Snx12 (Sorting nexin-12), Mus musculus [O70493] (entries 1 to 196 of 392)

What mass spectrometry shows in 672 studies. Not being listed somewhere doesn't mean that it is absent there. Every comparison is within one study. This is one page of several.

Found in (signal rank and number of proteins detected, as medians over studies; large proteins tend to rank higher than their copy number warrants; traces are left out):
* late 2-cell embryo  #280 of 5200 (2 studies, 240 to 310)
* late 1-cell embryo  #340 of 5200 (2 studies, 240 to 430)
* MII oocytes  #340 of 5200 (3 studies, 260 to 850)
* mast cells  #490 of 6600 (1 study)
* pancreatic cancer cells  #520 of 7100 (1 study)
* intestinal crypts  #430 of 4100 (1 study)
* GT1-7 cells  #420 of 3700 (1 study)
* cultured microglia  #650 of 7000 (1 study)
* Hoxb8-derived macrophages  #550 of 4300 (1 study)
* primary neurons  #800 of 9200 (1 study)
* liver sinusoidal endothelial cells  #740 of 6500 (1 study)
* mammary xenograft tumor (Homo sapiens with Mus musculus)  #830 of 8100 (1 study)
* metaphase II oocytes  #380 of 1600 (1 study)
* small cell lung cancer cells  #710 of 5700 (1 study)
* morula  #460 of 2400 (4 studies, 340 to 1000)
* C2C12 cells  #790 of 6100 (2 studies, 450 to 1100)
* 4-cell embryo  #420 of 1700 (4 studies, 250 to 800)
* bone marrow-derived macrophages (Mus musculus with Mycobacterium avium)  #490 of 2100 (1 study)
* bone marrow inflammatory monocytes  #870 of 6700 (1 study)
* visceral adipose tissue  #850 of 6300 (2 studies, 680 to 1000)
* neocortex  #780 of 5100 (1 study)
* MEF cells  #780 of 5100 (1 study)
* oocytes  #500 of 2000 (7 studies, 250 to 1300)
* 8-cell embryo  #490 of 1900 (4 studies, 290 to 880)
* sciatic nerve  #860 of 5800 (2 studies, 650 to 1100)
* alveolar macrophages  #710 of 4000 (1 study)
* immortalized bone marrow-derived macrophages  #760 of 4400 (5 studies, 710 to 950)
* BMA3.1A7 cells  #870 of 5500 (1 study)
* pancreatic cancer organoids  #830 of 5100 (1 study)
* microglia  #900 of 6000 (9 studies, middle half 670 to 1000)
* oocytes and preimplantation embryos  #610 of 2600 (1 study)
* nucleus accumbens  #880 of 5400 (1 study)
* blastocyst  #790 of 4300 (4 studies, 720 to 1800)
* cortical GFP-negative cells  #760 of 3900 (2 studies, 600 to 920)
* macrophages  #900 of 5500 (2 studies, 770 to 1000)
* blood myeloid cells  #950 of 6000 (1 study)
* kidney glomerulus  #1200 of 8800 (1 study)
* embryonic cerebral cortex  #980 of 6200 (2 studies, 800 to 1200)
* 2-cell embryo  #550 of 1800 (2 studies, 360 to 740)
* RAW264.7 cells  #920 of 5100 (4 studies, 540 to 1600)
* Renca cells  #390 of 920 (1 study)
* cone photoreceptors  #430 of 1100 (1 study)
* medial prefrontal cortex  #640 of 2400 (1 study)
* 1-cell embryo  #590 of 2000 (2 studies, 380 to 800)
* peritoneal macrophages  #1100 of 6800 (1 study)
* spermatocytes  #1100 of 7000 (1 study)
* pluripotent stem cells  #1100 of 7000 (1 study)
* cornea  #400 of 880 (1 study)
* subcutaneous adipose tissue  #1100 of 6200 (2 studies, 990 to 1200)
* glomerulus  #910 of 4200 (5 studies, 300 to 1500)
* colon (Mus musculus with Citrobacter rodentium)  #970 of 4700 (1 study)
* olfactory bulb  #860 of 3600 (3 studies, 590 to 1200)
* neural retina  #1100 of 6200 (2 studies, 1000 to 1200)
* bone marrow-derived macrophages  #940 of 4300 (12 studies, middle half 580 to 1300)
* J774A.1 cells  #1100 of 5900 (1 study)
* calvarial osteoblasts  #1000 of 4800 (1 study)
* B cells  #1100 of 6000 (3 studies, 840 to 3200)
* pancreatic beta cells  #790 of 2700 (2 studies, 510 to 1100)
* embryo  #1100 of 5400 (2 studies, 420 to 1800)
* lung adenocarcinoma cells  #1100 of 5500 (1 study)
* brainstem  #1100 of 5000 (2 studies, 860 to 1300)
* preosteoclasts  #1100 of 5600 (1 study)
* frontal cortex  #1100 of 5400 (2 studies, 1100 to 1200)
* spinal cord macrophages  #1400 of 8400 (1 study)
* cardiac outflow tract  #1200 of 6200 (1 study)
* striatum  #1100 of 5100 (9 studies, middle half 1000 to 1400)
* cornea (Mus musculus with Homo sapiens)  #450 of 830 (1 study)
* skin fibroblasts  #1100 of 5400 (1 study)
* spermatogonia  #1200 of 5900 (2 studies)
* somites  #1400 of 7500 (1 study)
* posterior presomitic mesoderm  #1400 of 7400 (1 study)
* bone marrow  #1300 of 6200 (3 studies, 1000 to 1900)
* ventral tegmental area  #930 of 3200 (1 study)
* cancer-associated fibroblasts  #1200 of 5500 (1 study)
* embryonic fibroblasts  #1100 of 4800 (26 studies, middle half 1000 to 1500)
* tenocytes  #1300 of 6200 (1 study)
* MPC3 cells  #830 of 2500 (1 study)
* retina  #1100 of 4400 (13 studies, middle half 800 to 1200)
* hypothalamus  #1100 of 3900 (9 studies, middle half 910 to 1300)
* spinal cord stem cell cultures  #1200 of 4900 (1 study)
* peritoneal exudate cells  #1200 of 4700 (1 study)
* hippocampus  #1100 of 4300 (42 studies, middle half 690 to 1400)
* ovary  #1400 of 6900 (2 studies, 940 to 1900)
* induced regulatory T cells  #1000 of 3800 (1 study)
* brain  #1200 of 4700 (42 studies, middle half 870 to 1600)
* LM3 cells  #1300 of 5800 (1 study)
* C2C12 myotubes  #1100 of 3700 (4 studies, 310 to 2600)
* embryo head  #1500 of 7400 (1 study)
* thymus  #1500 of 7800 (3 studies, 1400 to 1700)
* cerebellum  #1200 of 4500 (10 studies, middle half 990 to 1300)
* bone marrow-derived dendritic cells (Mus musculus with Murine coronavirus)  #890 of 2600 (1 study)
* leukemia stem cells  #1400 of 6100 (2 studies, 710 to 2000)
* head  #1300 of 5800 (1 study)
* anterior presomitic mesoderm  #1500 of 7500 (1 study)
* full-grown oocytes  #1000 of 3200 (2 studies, 710 to 1300)
* RIL-175 cells  #780 of 1900 (1 study)
* stomach  #1600 of 7700 (3 studies, 840 to 1900)
* muscle stem cells  #1400 of 5900 (2 studies, 1300 to 1400)
* BV-2 cells  #1400 of 6000 (5 studies, 830 to 1800)
* CD4+ T cells  #1400 of 6100 (9 studies, middle half 1400 to 1600)
* iKras PDAC cells  #1300 of 5100 (1 study)
* neural progenitor cells  #1200 of 4600 (2 studies)
* thalamus  #1700 of 8800 (1 study)
* sublingual gland  #1100 of 3900 (1 study)
* inhibitory forebrain neurons  #1100 of 3800 (1 study)
* cortical neurons  #1300 of 5200 (8 studies, middle half 980 to 1700)
* kidney  #1300 of 5100 (23 studies, middle half 1100 to 1900)
* CD8+ T cells  #1500 of 6600 (13 studies, middle half 1300 to 2400)
* muscle-tendon junction  #1100 of 3400 (1 study)
* subcutaneous white adipose tissue  #1500 of 6100 (3 studies, 1100 to 1900)
* liver endothelial cells  #1200 of 4100 (1 study)
* immortalized macrophages  #1100 of 3400 (2 studies, 580 to 1600)
* peritoneal mast cells  #1300 of 4700 (1 study)
* Purkinje cells  #970 of 2600 (1 study)
* NIH-3T3 cells  #1300 of 4900 (7 studies, 820 to 1800)
* B16 cells  #1400 of 5600 (1 study)
* reticulocytes  #870 of 2000 (1 study)
* spleen  #1500 of 6300 (12 studies, middle half 1200 to 2000)
* gonadal white adipocytes  #1700 of 7600 (1 study)
* hematopoietic progenitor cells  #1600 of 6600 (1 study)
* mammary tumor cells  #1000 of 2800 (2 studies, 630 to 1400)
* hippocampal CA pyramidal cell layer  #1200 of 3800 (1 study)
* midbrain  #1400 of 5100 (1 study)
* pericytes  #1400 of 5000 (1 study)
* motor cortex  #910 of 2100 (1 study)
* cortical cultures  #1000 of 2700 (2 studies, 740 to 1300)
* spleen B cells  #1600 of 5900 (2 studies, 1000 to 2100)
* forearm bone  #1600 of 6400 (1 study)
* γδT17 cells  #1600 of 6100 (1 study)
* spinal cord  #1200 of 3400 (4 studies, 830 to 2000)
* kidney tubules  #1600 of 6100 (2 studies)
* dentate gyrus  #1300 of 3800 (2 studies, 1000 to 1500)
* lung fibroblasts  #1700 of 7100 (1 study)
* epididymal white adipose tissue  #1400 of 4800 (5 studies, 680 to 2300)
* lung  #1600 of 5700 (19 studies, middle half 930 to 1800)
* hippocampal neurons  #1800 of 7300 (2 studies, 1000 to 2500)
* tendon  #1300 of 3600 (1 study)
* T-cell blasts  #1300 of 4100 (1 study)
* cortical projection neurons  #790 of 1400 (1 study)
* type II pneumocytes  #840 of 1600 (1 study)
* forebrain  #1400 of 4700 (2 studies, 670 to 2200)
* cortex  #1400 of 4200 (3 studies, 640 to 1500)
* T cells  #1500 of 5100 (4 studies, 1100 to 2200)
* femur  #1700 of 6200 (1 study)
* reprogrammed hepatocytes  #1300 of 3800 (1 study)
* spleen T cells  #1200 of 3300 (1 study)
* Neuro-2a cells  #1500 of 5200 (4 studies, 1000 to 2000)
* splenic red pulp macrophages  #1700 of 6400 (1 study)
* cerebral cortex  #1400 of 4400 (14 studies, middle half 1100 to 1500)
* aortic arch  #950 of 1900 (2 studies, 740 to 1200)
* saliva  #1100 of 2700 (1 study)
* marginal zone B cells  #1500 of 4900 (1 study)
* splenic marginal zone B cells  #1500 of 4900 (1 study)
* IMG microglial cells  #1900 of 7700 (2 studies, 980 to 2800)
* hepatoma cells  #2000 of 8600 (1 study)
* cardiac endothelial cells  #1000 of 2100 (1 study)
* dorsal root ganglion  #1900 of 7600 (2 studies, 1600 to 2200)
* natural killer cells  #1500 of 4600 (1 study)
* gastrocnemius muscle  #1300 of 3400 (5 studies, 950 to 2100)
* dentate gyrus granule cell layer  #1400 of 3700 (1 study)
* prostate  #1200 of 3100 (2 studies, 1200 to 1300)
* primary myoblasts  #1700 of 6000 (1 study)
* cortico-hippocampal neurons  #1400 of 3800 (1 study)
* forepaw  #1300 of 3500 (1 study)
* intestinal epithelial cells  #1900 of 7300 (1 study)
* intestine  #2000 of 7600 (3 studies, 490 to 3100)
* pancreas  #2000 of 7400 (2 studies, 1700 to 2200)
* pancreatic islets  #1800 of 5900 (5 studies, 970 to 2700)
* pelvis  #1800 of 6100 (1 study)
* renal proximal tubule cells  #1000 of 2000 (1 study)
* CLU177 cells  #1500 of 4100 (1 study)
* aorta  #1500 of 4400 (3 studies, 1000 to 2200)
* naive CD8+ T cells  #1600 of 4700 (2 studies, 1500 to 1700)
* lung neutrophils  #1500 of 4000 (2 studies, 820 to 2200)
* pancreatic epithelial cells  #1700 of 5400 (1 study)
* Hepa 1-6 cells  #1800 of 6100 (2 studies, 1600 to 2000)
* glomeruli  #2300 of 9700 (1 study)
* large intestine  #2000 of 7300 (1 study)
* CT26 cells  #1100 of 2100 (1 study)
* corpus callosum  #1700 of 5100 (2 studies, 1600 to 1900)
* skin  #1300 of 2700 (3 studies, 910 to 1700)
* calvaria  #1600 of 4600 (1 study)
* testis  #2100 of 7200 (5 studies, 1600 to 2900)
* kidney (Mus musculus with Mouse kidney parvovirus)  #1100 of 2100 (1 study)
* brown adipose tissue  #1700 of 4700 (7 studies, 1500 to 2500)
* back skin  #1500 of 3600 (1 study)
* cerebrospinal fluid  #1300 of 2800 (1 study)
* cochlea  #880 of 1300 (1 study)
* bEnd.3 cells  #1800 of 5300 (2 studies, 990 to 2600)
* small intestine  #2000 of 6900 (1 study)
* Pfa1 embryonic fibroblasts  #1100 of 1900 (1 study)
* LLC cells  #1800 of 5500 (1 study)
* fibroblasts  #2000 of 6400 (2 studies, 1800 to 2200)
* Hoxb8-derived neutrophils  #1600 of 3900 (1 study)
* kidney medullary cells  #1600 of 4200 (1 study)
* distal colon  #1900 of 6000 (1 study)